# Rala Ras-related protein Ral-A, Mesocricetus auratus

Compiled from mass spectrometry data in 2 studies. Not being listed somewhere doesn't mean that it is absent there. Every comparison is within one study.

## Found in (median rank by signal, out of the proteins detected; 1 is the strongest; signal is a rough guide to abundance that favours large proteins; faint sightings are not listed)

  inferior colliculus  rank 1000 of 5000 (1 study)
  BHK-21 cells  rank 2600 of 7000 (1 study)

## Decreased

  4 °C cold exposure vs 37 °C — hamster BHK-21 fibroblast cells — 1.4× (n=4)